**Gallus gallus Cyclin-dependent kinase 9 (CDK9) [Q5ZKN1]**

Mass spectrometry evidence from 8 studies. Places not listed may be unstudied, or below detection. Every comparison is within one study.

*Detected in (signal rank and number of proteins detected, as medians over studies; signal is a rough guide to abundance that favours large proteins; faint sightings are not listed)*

- chondrogenic micromass culture: #2100 of 5900 (1 study)
- liver: #2500 of 5300 (1 study)
- DT40 cells: #2500 of 5100 (2 studies, 2200 to 2700)
- midbrain: #2900 of 5800 (1 study)
- bursa of Fabricius (Gallus gallus with Reticuloendotheliosis virus): #3300 of 5600 (1 study)
- brain: #4200 of 6300 (1 study)

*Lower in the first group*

- day 15 vs day 1 of chondrogenic culture, in chondrogenic micromass cultures from chicken embryonic limb bud chondroprogenitor cells: 1.7× (n=3)
- day 6 vs day 1 of chondrogenic culture, in chondrogenic micromass cultures from chicken embryonic limb bud chondroprogenitor cells: 1.8× (n=3)

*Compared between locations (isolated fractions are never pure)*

- migrasomes (collagen) vs cell body, in Gallus gallus embryo cells: 2× lower (n=3)
- migrasomes (trypsin) vs cell body, in Gallus gallus embryo cells: 2.5× lower (n=2)